## Arhgef16, LOC687105 protein in Rattus norvegicus

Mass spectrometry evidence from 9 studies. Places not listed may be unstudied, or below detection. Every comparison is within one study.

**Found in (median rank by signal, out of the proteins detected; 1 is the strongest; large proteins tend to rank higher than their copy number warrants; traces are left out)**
- glomerulus | no. 3500 of 6200 (1 study)
- kidney tubules | no. 3400 of 5900 (1 study)
- INS-1 cells | no. 3200 of 5000 (1 study)
- kidney | no. 4200 of 7600 (2 studies, 3400 to 5000)
- neurointermediate lobe of pituitary | no. 4400 of 7300 (2 studies, 4300 to 4500)
- INS-1E cells | no. 5700 of 10000 (1 study)
- heart primordium | no. 5000 of 7200 (1 study)

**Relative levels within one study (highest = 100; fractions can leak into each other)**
- fractions of INS-1E cells: cytoplasm 100, whole 40, nucleus 20, membranes 11

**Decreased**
- thapsigargin 200 nM (24 h) vs untreated — rat INS-1E insulinoma cells — 1.8× (n=2)

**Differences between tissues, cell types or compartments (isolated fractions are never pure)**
- cytoplasm vs total lysate — Rattus norvegicus INS-1E cells — 2× higher (n=3)